Proteins in the nuclear fraction of mock-infected human foreskin fibroblasts [1-171 of 4451]

Primary human foreskin fibroblasts carrying a non-targeting (scrambled) control construct were mock-infected, and nuclei were separated from cytoplasm with a commercial detergent-based extraction kit. This page covers the nuclear extract, the uninfected baseline for a herpes simplex virus 1 infection study.

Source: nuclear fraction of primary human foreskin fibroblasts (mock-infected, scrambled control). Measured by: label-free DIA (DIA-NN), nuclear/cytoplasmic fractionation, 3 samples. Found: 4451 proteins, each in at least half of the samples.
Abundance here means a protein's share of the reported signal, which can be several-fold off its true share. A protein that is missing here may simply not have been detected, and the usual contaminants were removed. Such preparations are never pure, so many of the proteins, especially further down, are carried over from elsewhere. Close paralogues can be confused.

| rank | gene | description | share (%) | known location |
| --- | --- | --- | --- | --- |
| 1 | VIM | Vimentin | 22 | cytoplasm and cytoskeleton |
| 2 | H2AX/H2AC21 | Histone H2AX | 9.3 | nucleus and chromosome |
| 3 | H4C1 | Histone H4 | 9 | nucleus and chromosome |
| 4 | H2AC4/H2AC20/H2AC18/… | Histone H2A type 1-B/E | 4.9 | nucleus and chromosome |
| 5 | H2BC5/H2BC26/H2BC14 | Histone H2B type 1-D | 4.8 | nucleus and chromosome |
| 6 | ACTB/ACTG1 | Actin, cytoplasmic 1 | 3.2 | cytoplasm and cytoskeleton |
| 7 | LMNA | Prelamin-A/C | 2 | nucleus and nucleoplasm |
| 8 | H3-3A | Histone H3.3 | 1.9 | nucleus and chromosome |
| 9 | ACTG2/ACTA1 | Actin, gamma-enteric smooth muscle | 1.4 | cytoplasm and cytoskeleton |
| 10 | H1-5 | Histone H1.5 | 1.3 | nucleus and chromosome |
| 11 | ACTBL2 | Beta-actin-like protein 2 | 0.85 | cytoplasm and cytoskeleton |
| 12 | RPS27A/UBA52 | Ubiquitin-ribosomal protein eS31 fusion protein | 0.76 | cytoplasm and nucleus |
| 13 | NPM1 | Nucleophosmin | 0.65 | nucleus and nucleolus |
| 14 | HNRNPC | Heterogeneous nuclear ribonucleoproteins C1/C2 | 0.56 | nucleus |
| 15 | LGALS1 | Galectin-1 | 0.49 | secreted and extracellular space |
| 16 | MYH9 | Myosin-9 | 0.48 | cytoplasm and cytoskeleton |
| 17 | H2BC26 | Histone H2B type 3-B | 0.46 | nucleus and chromosome |
| 18 | CAV1 | Caveolin-1 | 0.42 | Golgi and cell membrane |
| 19 | ANPEP | Aminopeptidase N | 0.42 | cell membrane |
| 20 | HNRNPU | Heterogeneous nuclear ribonucleoprotein U | 0.36 | nucleus and chromosome |
| 21 | SNRPD3 | Small nuclear ribonucleoprotein Sm D3 | 0.31 | cytoplasm and cytosol |
| 22 | MYL9 | Myosin regulatory light polypeptide 9 | 0.29 | cytoplasm and cytoskeleton |
| 23 | MYL12B/MYL12A | Myosin regulatory light chain 12B | 0.28 |  |
| 24 | SFPQ | Splicing factor, proline- and glutamine-rich | 0.26 | nucleus and cytoplasm |
| 25 | THY1 | Thy-1 membrane glycoprotein | 0.26 | cell membrane |
| 26 | H3-7 | Histone H3-7 | 0.25 | nucleus and chromosome |
| 27 | CAVIN1 | Caveolae-associated protein 1 | 0.25 | membrane and caveola |
| 28 | MYL6 | Myosin light polypeptide 6 | 0.23 |  |
| 29 | MYADM | Myeloid-associated differentiation marker | 0.23 | membrane |
| 30 | H1-2 | Histone H1.2 | 0.22 | nucleus and chromosome |
| 31 | ACTG1 | Actin, cytoplasmic 2 | 0.22 | cytoplasm and cytoskeleton |
| 32 | HNRNPM | Heterogeneous nuclear ribonucleoprotein M | 0.21 | nucleus and nucleolus |
| 33 | H1-0 | Histone H1.0 | 0.21 | nucleus and chromosome |
| 34 | LMNB2 | Lamin-B2 | 0.21 | nucleus |
| 35 | GNAI2 | Guanine nucleotide-binding protein G(i) subunit alpha-2 | 0.21 | cytoplasm and cytoskeleton |
| 36 | H2AC21 | Histone H2A type 2-B | 0.2 | nucleus and chromosome |
| 37 | RBMX/RBMXL1 | RNA-binding motif protein, X chromosome | 0.2 | nucleus |
| 38 | NT5E | 5'-nucleotidase | 0.2 | cell membrane |
| 39 | DDX39A/DDX39B | ATP-dependent RNA helicase DDX39A | 0.2 | nucleus and cytoplasm |
| 40 | CAVIN3 | Caveolae-associated protein 3 | 0.2 | cytoplasm and membrane |
| 41 | NONO | Non-POU domain-containing octamer-binding protein | 0.19 | nucleus and nucleolus |
| 42 | ILF3 | Interleukin enhancer-binding factor 3 | 0.19 | nucleus and nucleolus |
| 43 | HNRNPA2B1 | Heterogeneous nuclear ribonucleoproteins A2/B1 | 0.18 | nucleus and nucleoplasm |
| 44 | GPNMB | Transmembrane glycoprotein NMB | 0.18 | cell membrane and melanosome membrane |
| 45 | LMNB1 | Lamin-B1 | 0.17 | nucleus |
| 46 | PLEC | Plectin | 0.17 | cytoplasm and cytoskeleton |
| 47 | CD44 | CD44 antigen | 0.17 | cell membrane and cell projection |
| 48 | HSPA8 | Heat shock cognate 71 kDa protein | 0.16 | cytoplasm and melanosome |
| 49 | CFL1 | Cofilin-1 | 0.16 | nucleus and cytoplasm |
| 50 | FBL | rRNA 2'-O-methyltransferase fibrillarin | 0.16 | nucleus and nucleolus |
| 51 | AHNAK | Neuroblast differentiation-associated protein AHNAK | 0.16 | nucleus |
| 52 | HNRNPD | Heterogeneous nuclear ribonucleoprotein D0 | 0.15 | nucleus and cytoplasm |
| 53 | H2AZ1/H2AZ2 | Histone H2A.Z | 0.15 | nucleus and chromosome |
| 54 | TPM3/TPM2/TPM1/… | Tropomyosin alpha-3 chain | 0.15 | cytoplasm and cytoskeleton |
| 55 | NES | Nestin | 0.15 |  |
| 56 | HNRNPL | Heterogeneous nuclear ribonucleoprotein L | 0.15 | nucleus and nucleoplasm |
| 57 | HNRNPK | Heterogeneous nuclear ribonucleoprotein K | 0.14 | cytoplasm and nucleus |
| 58 | C10orf67 | Uncharacterized protein C10orf67, mitochondrial | 0.14 | mitochondrion |
| 59 | HNRNPR | Heterogeneous nuclear ribonucleoprotein R | 0.14 | nucleus and microsome |
| 60 | CD59 | CD59 glycoprotein | 0.14 | cell membrane and secreted |
| 61 | ARPC4 | Actin-related protein 2/3 complex subunit 4 | 0.13 | cytoplasm and cytoskeleton |
| 62 | DDX21 | Nucleolar RNA helicase 2 | 0.12 | nucleus and nucleolus |
| 63 | CORO1C | Coronin-1C | 0.12 | cell membrane and cell projection |
| 64 | HP1BP3 | Heterochromatin protein 1-binding protein 3 | 0.11 | nucleus and chromosome |
| 65 | IMMT | MICOS complex subunit MIC60 | 0.11 | mitochondrion |
| 66 | RALY | RNA-binding protein Raly | 0.11 | nucleus |
| 67 | MATR3 | Matrin-3 | 0.11 | nucleus |
| 68 | PTBP1 | Polypyrimidine tract-binding protein 1 | 0.11 | nucleus |
| 69 | ILF2 | Interleukin enhancer-binding factor 2 | 0.1 | nucleus and nucleolus |
| 70 | MME | Neprilysin | 0.1 | cell membrane |
| 71 | HSPA6 | Heat shock 70 kDa protein 6 | 0.1 |  |
| 72 | SRSF7 | Serine/arginine-rich splicing factor 7 | 0.1 | nucleus and cytoplasm |
| 73 | SYNCRIP | Heterogeneous nuclear ribonucleoprotein Q | 0.1 | cytoplasm and microsome |
| 74 | HNRNPA1 | Heterogeneous nuclear ribonucleoprotein A1 | 0.097 | nucleus and cytoplasm |
| 75 | DBN1 | Drebrin | 0.096 | cytoplasm and cell projection |
| 76 | H1-4 | Histone H1.4 | 0.095 | nucleus and chromosome |
| 77 | EPPK1/PLEC | Epiplakin | 0.094 | cytoplasm and cytoskeleton |
| 78 | VDAC2 | Non-selective voltage-gated ion channel VDAC2 | 0.094 | mitochondrion and membrane |
| 79 | RPL22 | Large ribosomal subunit protein eL22 | 0.094 | cytoplasm |
| 80 | ARPC3 | Actin-related protein 2/3 complex subunit 3 | 0.088 | cytoplasm and cytoskeleton |
| 81 | MACROH2A1 | Core histone macro-H2A.1 | 0.087 | nucleus and chromosome |
| 82 | VDAC1 | Non-selective voltage-gated ion channel VDAC1 | 0.086 | mitochondrion and cell membrane |
| 83 | LIMA1 | LIM domain and actin-binding protein 1 | 0.085 | cytoplasm and cell junction |
| 84 | ELAVL1 | ELAV-like protein 1 | 0.084 | cytoplasm and nucleus |
| 85 | VDAC3 | Non-selective voltage-gated ion channel VDAC3 | 0.084 | mitochondrion and membrane |
| 86 | ARPC5 | Actin-related protein 2/3 complex subunit 5 | 0.083 | cytoplasm and cytoskeleton |
| 87 | HNRNPF | Heterogeneous nuclear ribonucleoprotein F | 0.083 | nucleus and nucleoplasm |
| 88 | HNRNPDL | Heterogeneous nuclear ribonucleoprotein D-like | 0.08 | nucleus and cytoplasm |
| 89 | EIF4A3 | Eukaryotic initiation factor 4A-III | 0.079 | nucleus and cytoplasm |
| 90 | RPS18 | Small ribosomal subunit protein uS13 | 0.077 | cytoplasm |
| 91 | SNRPD2 | Small nuclear ribonucleoprotein Sm D2 | 0.077 | cytoplasm and cytosol |
| 92 | MYH10 | Myosin-10 | 0.077 | cell projection and lamellipodium |
| 93 | FLOT1 | Flotillin-1 | 0.076 | cell membrane and endosome |
| 94 | SRSF3 | Serine/arginine-rich splicing factor 3 | 0.076 | nucleus and cytoplasm |
| 95 | CYBRD1 | Plasma membrane ascorbate-dependent reductase CYBRD1 | 0.075 | cell membrane and apical cell membrane |
| 96 | TMEM43 | Transmembrane protein 43 | 0.075 | endoplasmic reticulum and nucleus |
| 97 | CLTC | Clathrin heavy chain 1 | 0.074 | cytoplasmic vesicle membrane and membrane |
| 98 | NOP58 | Nucleolar protein 58 | 0.073 | nucleus and nucleolus |
| 99 | RPL4 | Large ribosomal subunit protein uL4 | 0.073 | cytoplasm |
| 100 | MYBBP1A | Myb-binding protein 1A | 0.072 | cytoplasm and nucleus |
| 101 | MSN | Moesin | 0.07 | cell membrane and cytoplasm |
| 102 | RSL1D1 | Ribosomal L1 domain-containing protein 1 | 0.07 | nucleus and nucleolus |
| 103 | DDX39B | Spliceosome RNA helicase DDX39B | 0.07 | nucleus and cytoplasm |
| 104 | MAGOH/MAGOHB | Protein mago nashi homolog | 0.069 | nucleus and cytoplasm |
| 105 | CLTCL1/CLTC | Clathrin heavy chain 2 | 0.069 | cytoplasmic vesicle membrane and membrane |
| 106 | SARNP | SAP domain-containing ribonucleoprotein | 0.068 | nucleus |
| 107 | RPL11 | Large ribosomal subunit protein uL5 | 0.067 | nucleus and nucleolus |
| 108 | ACTR2 | Actin-related protein 2 | 0.066 | cytoplasm and cytoskeleton |
| 109 | HNRNPH3 | Heterogeneous nuclear ribonucleoprotein H3 | 0.065 | nucleus |
| 110 | NUP155 | Nuclear pore complex protein Nup155 | 0.063 | nucleus and nuclear pore complex |
| 111 | ERH | Enhancer of rudimentary homolog | 0.062 | nucleus |
| 112 | EMP3 | Epithelial membrane protein 3 | 0.062 | membrane |
| 113 | RPL27A | Large ribosomal subunit protein uL15 | 0.061 | cytoplasm |
| 114 | RALYL | RNA-binding Raly-like protein | 0.061 |  |
| 115 | RBM14 | RNA-binding protein 14 | 0.06 | nucleus and nucleolus |
| 116 | PRPF8 | Pre-mRNA-processing-splicing factor 8 | 0.06 | nucleus |
| 117 | CAPZA1 | F-actin-capping protein subunit alpha-1 | 0.06 | cytoplasm and cytoskeleton |
| 118 | TUBA1C | Tubulin alpha-1C chain | 0.06 | cytoplasm and cytoskeleton |
| 119 | ANXA2 | Annexin A2 | 0.06 | secreted and extracellular space |
| 120 | SF3B3 | Splicing factor 3B subunit 3 | 0.059 | nucleus |
| 121 | FLOT2 | Flotillin-2 | 0.059 | cell membrane and membrane |
| 122 | CTTN | Src substrate cortactin | 0.058 | cytoplasm and cytoskeleton |
| 123 | CAPZB | F-actin-capping protein subunit beta | 0.058 | cytoplasm and cytoskeleton |
| 124 | GTPBP4 | GTP-binding protein 4 | 0.057 | nucleus and nucleolus |
| 125 | SNRPE | Small nuclear ribonucleoprotein E | 0.057 | cytoplasm and cytosol |
| 126 | RPL27 | Large ribosomal subunit protein eL27 | 0.057 | cytoplasm and cytosol |
| 127 | NOP56 | Nucleolar protein 56 | 0.056 | nucleus and nucleolus |
| 128 | TMPO | Lamina-associated polypeptide 2, isoforms beta/gamma | 0.056 | nucleus and cytoplasm |
| 129 | STOM | Stomatin | 0.054 | cell membrane and cytoplasm |
| 130 | GAPDH | Glyceraldehyde-3-phosphate dehydrogenase | 0.054 | cytoplasm and cytosol |
| 131 | SEMA7A | Semaphorin-7A | 0.053 | cell membrane |
| 132 | RPL23 | Large ribosomal subunit protein uL14 | 0.053 | cytoplasm |
| 133 | SF3B2 | Splicing factor 3B subunit 2 | 0.053 | nucleus |
| 134 | COL6A3 | Collagen alpha-3(VI) chain | 0.052 | secreted and extracellular space |
| 135 | ACTR3 | Actin-related protein 3 | 0.051 | cytoplasm and cytoskeleton |
| 136 | SNRPD1 | Small nuclear ribonucleoprotein Sm D1 | 0.051 | cytoplasm and cytosol |
| 137 | EIF6 | Eukaryotic translation initiation factor 6 | 0.051 | cytoplasm and nucleus |
| 138 | COL6A2 | Collagen alpha-2(VI) chain | 0.051 | secreted and extracellular space |
| 139 | RPL7 | Large ribosomal subunit protein uL30 | 0.05 | cytoplasm |
| 140 | BAG2 | BAG family molecular chaperone regulator 2 | 0.05 |  |
| 141 | TSPO | Translocator protein | 0.05 | mitochondrion |
| 142 | TUBA4A/TUBA1C/TUBA8 | Tubulin alpha-4A chain | 0.05 | cytoplasm and cytoskeleton |
| 143 | FN1 | Fibronectin | 0.05 | secreted and extracellular space |
| 144 | ALYREF | THO complex subunit 4 | 0.05 | nucleus and cytoplasm |
| 145 | RPL6 | Large ribosomal subunit protein eL6 | 0.05 | cytoplasm and cytosol |
| 146 | SF3B1 | Splicing factor 3B subunit 1 | 0.049 | nucleus |
| 147 | SRRM2 | Serine/arginine repetitive matrix protein 2 | 0.049 | nucleus |
| 148 | SNU13 | NHP2-like protein 1 | 0.049 | nucleus and nucleolus |
| 149 | TUBB | Tubulin beta chain | 0.049 | cytoplasm and cytoskeleton |
| 150 | CHCHD3 | MICOS complex subunit MIC19 | 0.049 | mitochondrion and cytoplasm |
| 151 | SNRPB | Small nuclear ribonucleoprotein-associated proteins B and B' | 0.048 | cytoplasm and cytosol |
| 152 | SAP18 | Histone deacetylase complex subunit SAP18 | 0.048 | nucleus and cytoplasm |
| 153 | RPS6 | Small ribosomal subunit protein eS6 | 0.048 | cytoplasm and nucleus |
| 154 | RPS15A | Small ribosomal subunit protein uS8 | 0.048 | cytoplasm and nucleus |
| 155 | TCIRG1 | V-type proton ATPase 116 kDa subunit a 3 | 0.047 | membrane |
| 156 | MYOF | Myoferlin | 0.047 | cell membrane and nucleus |
| 157 | RPL7A | Large ribosomal subunit protein eL8 | 0.046 | cytoplasm |
| 158 | RAN | GTP-binding nuclear protein Ran | 0.046 | nucleus and cytoplasm |
| 159 | TARDBP | TAR DNA-binding protein 43 | 0.046 | nucleus and cytoplasm |
| 160 | DDX5 | Probable ATP-dependent RNA helicase DDX5 | 0.046 | nucleus and nucleolus |
| 161 | SNRPA1 | U2 small nuclear ribonucleoprotein A' | 0.045 | nucleus |
| 162 | RPS13 | Small ribosomal subunit protein uS15 | 0.045 | cytoplasm and nucleus |
| 163 | MGST3 | Glutathione S-transferase 3, mitochondrial | 0.044 | mitochondrion |
| 164 | TPM4 | Tropomyosin alpha-4 chain | 0.044 | cytoplasm and cytoskeleton |
| 165 | MDN1 | Midasin | 0.044 | nucleus and nucleolus |
| 166 | COL6A1 | Collagen alpha-1(VI) chain | 0.044 | secreted and extracellular space |
| 167 | ARPC5L | Actin-related protein 2/3 complex subunit 5-like protein | 0.043 | cytoplasm and cytoskeleton |
| 168 | NAT10 | RNA cytidine acetyltransferase | 0.043 | nucleus and nucleolus |
| 169 | ANXA2P2/ANXA2 | Putative annexin A2-like protein | 0.043 | secreted and extracellular space |
| 170 | EFTUD2 | 116 kDa U5 small nuclear ribonucleoprotein component | 0.043 | nucleus |
| 171 | TPR | Nucleoprotein TPR | 0.042 | nucleus and nuclear pore complex |

Core and linker histones, A- and B-type lamins, nucleophosmin and hnRNP and paraspeckle proteins (HNRNPC, HNRNPU, SFPQ, NONO) mark the nuclear material. Vimentin is the single most abundant protein, because the intermediate-filament cage around the nucleus sediments with it, and plasma-membrane proteins such as caveolin-1, CD44, THY1 and aminopeptidase N show that this is a crude nuclear pellet rather than purified nuclei.